SLC2A3 (Solute carrier family 2, facilitated glucose transporter member 3), Gallus gallus

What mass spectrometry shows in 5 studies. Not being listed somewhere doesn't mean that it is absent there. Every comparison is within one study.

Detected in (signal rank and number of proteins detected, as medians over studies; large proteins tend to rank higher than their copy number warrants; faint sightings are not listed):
  midbrain: no. 1000 of 5800 (1 study)
  brain: no. 1400 of 6300 (1 study)
  DT40 cells: no. 2500 of 5100 (2 studies, 2000 to 2900)
  bursa of Fabricius (Gallus gallus with Reticuloendotheliosis virus): no. 3100 of 5600 (1 study)